## safA (SpoIVD-associated factor A), Bacillus subtilis [O32062]

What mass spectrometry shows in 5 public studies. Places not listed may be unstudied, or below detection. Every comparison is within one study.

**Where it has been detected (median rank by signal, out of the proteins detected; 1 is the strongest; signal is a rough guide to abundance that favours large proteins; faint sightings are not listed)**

endospores | rank 32 of 140 (1 study)
spores | rank 160 of 1500 (2 studies, 82 to 230)
spores and germinating cells | rank 560 of 1500 (1 study)

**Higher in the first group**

20 h vs 8 h of biofilm growth, in pellicle biofilm of Bacillus subtilis NCIB 3610: 27-fold (n=3)
32 h vs 8 h of biofilm growth, in pellicle biofilm of Bacillus subtilis NCIB 3610: 41-fold (n=3)